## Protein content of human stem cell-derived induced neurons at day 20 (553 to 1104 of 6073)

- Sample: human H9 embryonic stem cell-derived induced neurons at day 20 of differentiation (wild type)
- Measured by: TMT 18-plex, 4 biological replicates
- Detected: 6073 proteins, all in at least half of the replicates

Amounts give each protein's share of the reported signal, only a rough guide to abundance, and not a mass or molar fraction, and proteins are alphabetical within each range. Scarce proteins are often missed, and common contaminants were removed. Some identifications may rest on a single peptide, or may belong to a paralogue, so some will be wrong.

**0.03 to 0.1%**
AAK1 [Q2M2I8]; ABR [Q12979]; ACACA [Q13085]; ACADSB [P45954]; ACADVL [P49748]; ACOT9 [Q9Y305]; ACSL4 [O60488]; ACTG1 [K7EM38]; ACTR3B [Q9P1U1]; ADD2 [P35612]; ADH5 [P11766]; ALDH1B1 [P30837]; ALDH9A1 [P49189]; ALDOA [P04075]; AP1M1 [Q9BXS5]; AP2B1 [P63010]; ARCN1 [P48444]; ATIC [P31939]; ATP5PO [P48047]; ATP6V1C1 [P21283]; ATP8A1 [Q9Y2Q0]; BCL7A [Q4VC05]; BCLAF1 [Q9NYF8]; BLMH [Q13867]; CAB39 [Q9Y376]; CADPS [Q9ULU8].
CAMKV [Q8NCB2]; CAMSAP1 [Q5T5Y3]; CAMSAP2 [Q08AD1]; CAND1 [Q86VP6]; CAP2 [P40123]; CARM1 [Q86X55]; CBX1 [P83916]; CCDC124 [Q96CT7]; CCT3 [P49368]; CDC5L [Q99459]; CDH2 [P19022]; CKB [P12277]; CLIC1 [O00299]; COL26A1 [Q96A83]; COPB2 [P35606]; CORO7 [P57737]; CTNNB1 [P35222]; DCTN2 [Q13561]; DCTN6 [O00399]; DCXR [Q7Z4W1]; DDX42 [Q86XP3]; DERA [Q9Y315]; DIAPH1 [O60610]; DKC1 [O60832]; DOCK11 [Q5JSL3]; DPP3 [Q9NY33].
DPYSL4 [O14531]; DYNC1I2 [Q13409]; ECH1 [Q13011]; EDC3 [Q96F86]; EEF1A1 [P68104]; EIF1AX [P47813]; EIF3B [P55884]; EIF3C [Q99613]; EIF3G [O75821]; EIF3I [Q13347]; EIF4E [P06730]; EIF4G1 [Q04637]; EIF5 [P55010]; ELAVL3 [Q14576]; EML4 [Q9HC35]; ENAH [Q8N8S7]; EPB41 [P11171]; ERP44 [Q9BS26]; ESD [P10768]; ETFA [P13804]; FNBP1L [Q5T0N5]; FSD1 [Q9BTV5]; G3BP2 [Q9UN86]; G6PD [P11413]; GARS1 [P41250]; GART [P22102].
GBA1 [P04062]; GBF1 [Q92538]; GCN1 [Q92616]; GLDC [P23378]; GLG1 [Q92896]; GNAS [Q5JWF2]; GOLGA3 [Q08378]; GOLGB1 [Q14789]; GOT1 [P17174]; GPD2 [P43304]; GPHN [Q9NQX3]; GPRIN3 [Q6ZVF9]; GPX4 [P36969]; GRK5 [P34947]; GRPEL1 [Q9HAV7]; GSK3A [P49840]; GSPT1 [P15170]; GSTA4 [O15217]; GSTM4 [Q03013]; HADHA [P40939]; HDGF [P51858]; HDGFL2 [Q7Z4V5]; HECTD4 [Q9Y4D8]; HGS [O14964]; HMGB1 [P09429]; HMGB2 [P26583].
HMOX2 [P30519]; HNRNPC [P07910]; HNRNPD [Q14103]; HNRNPH2 [P55795]; HNRNPLL [Q8WVV9]; HRC [P23327]; HSPA12A [O43301]; IARS2 [Q9NSE4]; IGF2BP2 [Q9Y6M1]; INPP5F [Q9Y2H2]; IRGQ [Q8WZA9]; ITPR2 [Q14571]; KDM3B [Q7LBC6]; KTN1 [Q86UP2]; LAMA5 [O15230]; LASP1 [Q14847]; LDHA [P00338]; LETM1 [O95202]; LIPA [P38571]; LRRC57 [Q8N9N7]; LSM14A [Q8ND56]; LSM4 [Q9Y4Z0]; MACROH2A1 [O75367]; MANF [P55145]; MAP1S [Q66K74]; MAPK1 [P28482].
MARCKS [P29966]; MCM7 [P33993]; MRPL39 [Q9NYK5]; MSN [P26038]; MTCL3 [Q5TF21]; MTDH [Q86UE4]; MVP [Q14764]; MYO1B [O43795]; NAP1L4 [Q99733]; NAPG [Q99747]; NAV1 [Q8NEY1]; NDUFA6 [P56556]; NLN [Q9BYT8]; NMT1 [P30419]; NOLC1 [Q14978]; NSUN2 [Q08J23]; NUCB2 [P80303]; NUMA1 [Q14980]; NUP107 [P57740]; NUP93 [Q8N1F7]; OGA [O60502]; OPA1 [O60313]; OSBP [P22059]; PAFAH1B1 [P43034]; PAK2 [Q13177]; PALM [O75781].
PCBP2 [Q15366]; PCDHGB6 [Q9Y5F9]; PCMT1 [P22061]; PDCD6 [O75340]; PDIA3 [P30101]; PFAS [O15067]; PGM1 [P36871]; PGRMC1 [O00264]; PHGDH [O43175]; PLCG1 [P19174]; PLXNA1 [Q9UIW2]; PLXNB2 [O15031]; POLDIP2 [Q9Y2S7]; POLR2A [P24928]; POR [P16435]; PPM1G [O15355]; PPME1 [Q9Y570]; PPP2R1A [P30153]; PPP2R5D [Q14738]; PPP5C [P53041]; PRDX6 [P30041]; PREX1 [Q8TCU6]; PRPF4 [O43172]; PRPF6 [O94906]; PRPSAP1 [Q14558]; PRRC2C [Q9Y520].
PSAP [P07602]; PSMC5 [P62195]; PSMD6 [Q15008]; PTMS [P20962]; PTPN11 [Q06124]; PYM1 [Q9BRP8]; RAB14 [P61106]; RAB2A [P61019]; RAB3GAP2 [Q9H2M9]; RAB6A [P20340]; RABL3 [Q5HYI8]; RAD21 [O60216]; RBM12B [Q8IXT5]; RBM3 [P98179]; RBM4 [Q9BWF3]; RDX [P35241]; RMDN1 [Q96DB5]; RNH1 [P13489]; ROBO2 [Q9HCK4]; RPL10A [P62906]; RPL19 [P84098]; RPL4 [P36578]; RPL5 [P46777]; RPS10 [P46783]; RPS9 [P46781]; SACM1L [Q9NTJ5].
SAP18 [O00422]; SART3 [Q15020]; SCARB2 [Q14108]; SCRN1 [Q12765]; SDHA [P31040]; SDK1 [Q7Z5N4]; SEC31A [O94979]; SERPINH1 [P50454]; SET [Q01105]; SF3A2 [Q15428]; SH3GLB1 [Q9Y371]; SH3GLB2 [Q9NR46]; SLTM [Q9NWH9]; SMARCC1 [Q92922]; SNRPA [P09012]; SOD2 [P04179]; SPAG9 [O60271]; SPTBN4 [Q9H254]; SRI [P30626]; SRP54 [P61011]; ST13 [P50502]; STAG2 [Q8N3U4]; STX1B [P61266]; SUGT1 [Q9Y2Z0]; SYT1 [P21579]; TCAF1 [Q9Y4C2].
TERF2 [Q15554]; THOC2 [Q8NI27]; TMED9 [Q9BVK6]; TNKS1BP1 [Q9C0C2]; TOP2B [Q02880]; TRAP1 [Q12931]; TRIM3 [O75382]; TRIO [O75962]; U2AF2 [P26368]; UBAP2L [Q14157]; UBC [P0CG48]; UGP2 [Q16851]; UQCRC2 [P22695]; UQCRFS1 [P47985]; USO1 [O60763]; USP7 [Q93009]; USP9X [Q93008]; VAT1L [Q9HCJ6]; VDAC1 [P21796]; VTA1 [Q9NP79]; XPO1 [O14980]; XPOT [O43592]; YBX3 [P16989]; YTHDF2 [Q9Y5A9]; YWHAQ [P27348].

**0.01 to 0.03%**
ACSL1 [P33121]; ACTR10 [Q9NZ32]; ACTR2 [P61160]; ACYP1 [P07311]; ADSL [P30566]; AGL [P35573]; AGTPBP1 [Q9UPW5]; AHCY [P23526]; AIMP1 [Q12904]; AKAP9 [Q99996]; AKR1C1 [Q04828]; AKT3 [Q9Y243]; ALDH18A1 [P54886]; ALDH2 [P05091]; ALDH4A1 [P30038]; ANXA7 [P20073]; API5 [Q9BZZ5]; ARF4 [P18085]; ARID3A [Q99856]; ARL6IP5 [O75915].
ARMH3 [Q5T2E6]; ARPC4 [P59998]; ARPC5 [O15511]; ASAH1 [Q13510]; ASH2L [Q9UBL3]; ATP13A1 [Q9HD20]; ATP1B3 [P54709]; ATP2A2 [P16615]; ATP6V0D1 [P61421]; ATP6V1H [Q9UI12]; ATRX [P46100]; BCL2L2 [Q92843]; BIN1 [O00499]; BTF3 [P20290]; BTF3L4 [Q96K17]; BUB3 [O43684]; CACNA2D1 [P54289]; CARHSP1 [Q9Y2V2]; CBX5 [P45973]; CCAR1 [Q8IX12].
CCNY [Q8ND76]; CDC37 [Q16543]; CDC42BPA [Q5VT25]; CELF1 [Q92879]; CFL2 [Q9Y281]; CHD3 [Q12873]; CHMP2A [O43633]; CHMP4B [Q9H444]; CLASP1 [Q7Z460]; CLIP2 [Q9UDT6]; CNTN2 [Q02246]; CNTNAP2 [Q9UHC6]; COLGALT1 [Q8NBJ5]; COPB1 [P53618]; COPS4 [Q9BT78]; COQ9 [O75208]; CPNE3 [O75131]; CPS1 [P31327]; CREBBP [Q92793]; CRYZL1 [O95825].
CSDE1 [O75534]; CSNK1A1 [P48729]; CSNK2A1 [P68400]; CTSB [P07858]; CUL1 [Q13616]; CUL2 [Q13617]; CUL5 [Q93034]; CYP51A1 [Q16850]; DBT [P11182]; DCLK1 [O15075]; DDAH2 [O95865]; DDX1 [Q92499]; DDX3X [O00571]; DHX30 [Q7L2E3]; DIABLO [Q9NR28]; DIP2C [Q9Y2E4]; DNM1 [Q05193]; DOCK6 [Q96HP0]; DPP6 [P42658]; DSTN [P60981].
DTD1 [Q8TEA8]; ECHDC1 [Q9NTX5]; ECI1 [P42126]; ECPAS [Q5VYK3]; EDF1 [O60869]; EFTUD2 [Q15029]; EHBP1 [Q8NDI1]; EIF2B4 [Q9UI10]; EIF2S2 [P20042]; EIF4H [Q15056]; EIF5B [O60841]; ELAVL1 [Q15717]; ELAVL2 [B1AM49]; ELOC [Q15369]; EPN1 [Q9Y6I3]; ERLIN2 [O94905]; ERO1A [Q96HE7]; EXOC2 [Q96KP1]; FABP5 [Q01469]; FAHD2B [Q6P2I3].
FAM50A [Q14320]; FARP1 [Q9Y4F1]; FKBP4 [Q02790]; FKBP5 [Q13451]; FKBP8 [Q14318]; FLNB [O75369]; FRMD5 [Q7Z6J6]; FUBP1 [Q96AE4]; FUCA1 [P04066]; GLUD1 [P00367]; GMPS [P49915]; GNAO1 [P09471]; GPM6B [Q13491]; GSTP1 [P09211]; GTF2F2 [P13984]; GTF3C2 [Q8WUA4]; H2AC21 [Q8IUE6]; HADHB [P55084]; HARS1 [P12081]; HINT1 [P49773].
HMBS [P08397]; HMGN5 [P82970]; HNRNPA1 [P09651]; HNRNPF [P52597]; HNRNPH1 [P31943]; HP1BP3 [Q5SSJ5]; HSPB1 [P04792]; HTT [P42858]; HUWE1 [Q7Z6Z7]; ILKAP [Q9H0C8]; IPO9 [Q96P70]; KIDINS220 [Q9ULH0]; KIF21B [O75037]; LARS1 [Q9P2J5]; LTA4H [P09960]; LUC7L3 [O95232]; MADD [Q8WXG6]; MAP4K4 [O95819]; MCM6 [Q14566]; MCTS1 [Q9ULC4].
MEAK7 [Q6P9B6]; MINPP1 [Q9UNW1]; MORF4L1 [Q9UBU8]; MPRIP [Q6WCQ1]; MRPL40 [Q9NQ50]; MRPL58 [Q14197]; MT-CO2 [P00403]; MTA2 [O94776]; MTMR9 [Q96QG7]; MTPN [P58546]; MYO5A [Q9Y4I1]; NAP1L1 [P55209]; NDUFA7 [O95182]; NDUFV1 [P49821]; NELFB [Q8WX92]; NF2 [P35240]; NOVA1 [P51513]; NPR2 [P20594]; NRAS [P01111]; NRCAM [Q92823].
NUDT9 [Q9BW91]; NUP133 [Q8WUM0]; OGT [O15294]; OXCT1 [P55809]; PABPC1 [P11940]; PACSIN2 [Q9UNF0]; PCDH9 [Q9HC56]; PCK2 [Q16822]; PCYOX1 [Q9UHG3]; PDHX [O00330]; PDIA4 [P13667]; PDPR [Q8NCN5]; PEPD [P12955]; PES1 [O00541]; PFN1 [P07737]; PHF5A [Q7RTV0]; PIP4K2A [P48426]; PITPNB [P48739]; PLBD2 [Q8NHP8]; PLCB4 [Q15147].
PLEC [Q15149]; PLXNA3 [P51805]; POGZ [Q7Z3K3]; POLR2B [P30876]; PPIL3 [Q9H2H8]; PPP4R3A [Q6IN85]; PRKRA [O75569]; PRRC2A [P48634]; PRRT2 [Q7Z6L0]; PSMA6 [P60900]; PSMC4 [P43686]; PSMC6 [P62333]; PSME1 [Q06323]; PSME3 [P61289]; PTGES3 [Q15185]; PTPN9 [P43378]; PYGM [P11217]; QARS1 [P47897]; RAB18 [Q9NP72]; RAB5C [P51148].
RAB7A [P51149]; RABEP1 [Q15276]; RABGGTA [Q92696]; RAPH1 [Q70E73]; RASA1 [P20936]; RB1CC1 [Q8TDY2]; RBBP7 [Q16576]; RBM25 [P49756]; RBM39 [Q14498]; RFTN1 [Q14699]; RIPOR1 [Q6ZS17]; ROCK2 [O75116]; RPA1 [P27694]; RPA3 [P35244]; RPL12 [P30050]; RPL21 [P46778]; RPL36 [Q9Y3U8]; RPL7 [P18124]; RPS17 [P08708]; RPS27L [Q71UM5].
RPS3 [P23396]; RPS6KA1 [Q15418]; RTN3 [O95197]; SAFB [Q15424]; SART1 [O43290]; SCG2 [P13521]; SCP2 [P22307]; SDF4 [Q9BRK5]; SEPTIN11 [Q9NVA2]; SEPTIN6 [Q14141]; SFXN3 [Q9BWM7]; SGTA [O43765]; SH3BGRL3 [Q9H299]; SH3PXD2B [A1X283]; SIN3A [Q96ST3]; SLC16A1 [P53985]; SLC25A13 [Q9UJS0]; SLC2A3 [P11169]; SMARCB1 [Q12824]; SMU1 [Q2TAY7].
SNX12 [Q9UMY4]; SNX2 [O60749]; SRPK2 [P78362]; SRRM2 [Q9UQ35]; SSRP1 [Q08945]; STOML2 [Q9UJZ1]; STX12 [Q86Y82]; STX2 [P32856]; SUB1 [P53999]; SYAP1 [Q96A49]; SYNCRIP [O60506]; SYNJ1 [O43426]; TAF15 [Q92804]; TFAM [Q00059]; THOC6 [Q86W42]; TIPRL [O75663]; TLN2 [Q9Y4G6]; TMED4 [Q7Z7H5]; TMOD3 [Q9NYL9]; TMPO [P42166].
TNPO1 [Q92973]; TPM4 [P67936]; TPP2 [P29144]; TPPP [O94811]; TRMT10C [Q7L0Y3]; TSN [Q15631]; TUBB [P07437]; TUBB6 [Q9BUF5]; TUFM [P49411]; TXN2 [Q99757]; TXNL1 [O43396]; UBE4B [O95155]; UCHL5 [Q9Y5K5]; UFL1 [O94874]; UFM1 [P61960]; UQCRQ [O14949]; USP14 [P54578]; USP47 [Q96K76]; USP48 [Q86UV5]; USP5 [P45974].
VAPA [Q9P0L0]; VARS1 [P26640]; VPS36 [Q86VN1]; VPS4B [O75351]; WARS1 [P23381]; WBP11 [Q9Y2W2]; WDFY3 [Q8IZQ1]; WDR37 [Q9Y2I8]; WDR44 [Q5JSH3]; WDR47 [O94967]; YKT6 [O15498]; ZC3H18 [Q86VM9]; ZFR [Q96KR1].